Serpin I2 (SERPINI2), Homo sapiens [O75830]

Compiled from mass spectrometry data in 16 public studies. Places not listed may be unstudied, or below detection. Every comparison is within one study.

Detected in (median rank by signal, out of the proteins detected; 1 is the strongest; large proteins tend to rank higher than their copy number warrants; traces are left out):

- exocrine pancreas	no. 730 of 5800 (2 studies, 440 to 1000)
- placenta	no. 500 of 2500 (1 study)
- feces (microbial community with Homo sapiens)	no. 230 of 550 (1 study)
- pancreas	no. 620 of 2600 (6 studies, 170 to 1100)
- pancreatic islets	no. 1100 of 4700 (3 studies, 430 to 2400)
- exocrine pancreas parenchyma	no. 1000 of 2500 (1 study)
- ovary	no. 1400 of 2300 (1 study)
- pancreatic tumor	no. 2700 of 8200 (2 studies, 2600 to 2800)
- pancreatic stroma	no. 2600 of 5300 (1 study)
- adrenal gland	no. 2400 of 3600 (1 study)
- HUVEC	no. 4400 of 6500 (1 study)

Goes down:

- term vs second trimester gestation — extracellular vesicles isolated from human amniotic fluid — quantified only in Second trimester (n=6)
- neoplastic parenchyma vs histologically healthy acinar parenchyma — microdissected parenchymal regions of pancreas from pancreatic ductal adenocarcinoma patients — 4.7x (n=9)
- acinar cell carcinoma vs normal — formalin-fixed paraffin-embedded pancreas tissue from people — 4.9x (n=9)
- pancreatoblastoma vs normal — formalin-fixed paraffin-embedded pancreas tissue from people — 10x (n=9)

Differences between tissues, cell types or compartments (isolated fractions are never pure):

- ductal organoids vs exocrine tissue — Homo sapiens — quantified only in Exocrine tissue (n=2)
- islets vs exocrine tissue, non-pregnant — Homo sapiens — 9.4x lower (n=6)